**Saccharomyces cerevisiae CWC15, Pre-mRNA-splicing factor CWC15**

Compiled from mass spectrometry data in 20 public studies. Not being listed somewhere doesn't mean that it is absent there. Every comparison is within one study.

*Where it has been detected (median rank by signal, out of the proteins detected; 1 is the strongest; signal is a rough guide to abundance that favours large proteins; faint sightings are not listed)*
- cultured cells [#2200 of 4100 (13 studies, middle half 1700 to 2800)]

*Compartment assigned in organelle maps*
- nucleus [yeast cells]

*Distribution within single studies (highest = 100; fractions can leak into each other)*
- fractions of cultured cells: 30 kDa filter retentate 100, 50 kDa filter retentate 60, 100 kDa filter retentate 41

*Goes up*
- Hsf1 depletion with Msn2/Msn4 deletion vs wild type, at 42 °C for 60 min — Saccharomyces cerevisiae cells — 2.2-fold (n=3)
- prior heat shock vs no heat shock, 1 h glucose starvation — haploid Saccharomyces cerevisiae cells grown in SCD medium — 1.9-fold (n=4)

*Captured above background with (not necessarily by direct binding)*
- Prp43-TAP pull-down vs untagged control pull-down — TAP pull-downs from Saccharomyces cerevisiae BY4741 cells grown in YPD — quantified only in Prp43-TAP (n=4)
- Tpk1-TurboID pull-down vs wild type without TurboID — streptavidin pull-downs from Saccharomyces cerevisiae cells — 11-fold (n=2)
- Tpk2-TurboID pull-down vs wild type without TurboID — streptavidin pull-downs from Saccharomyces cerevisiae cells — 8.4-fold (n=2)

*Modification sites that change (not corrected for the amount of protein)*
- S152 phosphorylation (Q03772): nitrogen starvation vs exponential growth, wild type — Saccharomyces cerevisiae wild-type cells grown in synthetic dextrose complete medium — 1.6-fold lower (n=6)